Bacillus subtilis Flagellar hook-associated protein 3 (flgL) [P96501]

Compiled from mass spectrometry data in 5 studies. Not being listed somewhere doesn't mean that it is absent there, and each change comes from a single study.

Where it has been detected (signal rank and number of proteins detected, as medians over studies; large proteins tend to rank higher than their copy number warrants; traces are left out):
- cultured cells — #700 of 1600 (2 studies, 590 to 820)
- pellicle biofilm — #1200 of 2500 (1 study)

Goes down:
- subtilin-induced IsaA production (2 h) vs non-induced, in cytosolic fraction of Bacillus subtilis 168 carrying pRAG3::isaA grown in LB medium: quantified only in non-induced (n=3)
- 3% ethanol (60 min) vs untreated, in Bacillus subtilis PY79 wild-type cells: quantified only in WT untreated (n=3)
- rsbRA and rsbS stop codons with other stressosome component deletions vs wild type, untreated, in Bacillus subtilis PY79 cells with stop codons in rsbRA and rsbS and deletion of other stressosome components vs Bacillus subtilis PY79 wild-type cells: 1.5× (n=3)
- 20 h vs 8 h of biofilm growth, in pellicle biofilm of Bacillus subtilis NCIB 3610: 11× (n=3)
- 32 h vs 8 h of biofilm growth, in pellicle biofilm of Bacillus subtilis NCIB 3610: 11× (n=3)